**PF3D7_1224300 (Polyadenylate-binding protein) in Plasmodium falciparum [Q8I5H4]**

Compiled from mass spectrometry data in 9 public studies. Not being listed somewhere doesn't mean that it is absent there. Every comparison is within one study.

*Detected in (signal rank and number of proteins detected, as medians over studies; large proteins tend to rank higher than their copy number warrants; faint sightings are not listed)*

- gametocytes	rank 49 of 4300 (1 study)
- cultured cells	rank 89 of 3500 (3 studies, 80 to 230)
- asexual blood stage (Plasmodium falciparum with Homo sapiens)	rank 130 of 5900 (1 study)
- cultured cells (Plasmodium falciparum with Homo sapiens)	rank 150 of 2500 (1 study)
- stage V gametocytes	rank 420 of 2300 (1 study)

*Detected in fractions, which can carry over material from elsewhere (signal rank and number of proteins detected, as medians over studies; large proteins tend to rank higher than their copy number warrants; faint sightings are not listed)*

- gametocytes, 45-60% sucrose fraction	rank 220 of 1700 (1 study)
- gametocytes, 35-45% sucrose fraction	rank 340 of 1700 (1 study)
- gametocytes, 25-35% sucrose fraction	rank 390 of 1600 (1 study)

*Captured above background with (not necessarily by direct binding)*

- probe 1590 pull-down vs DMSO control, in probe pull-downs from saponin-freed Plasmodium falciparum 3D7 blood-stage parasites: 2.8-fold (n=3)
- SPM3-BirA*-GFP pull-down vs parental control pull-down, in streptavidin pull-downs from Plasmodium falciparum 3D7-iGP stage III gametocytes grown in human erythrocytes: 3.3-fold (n=3)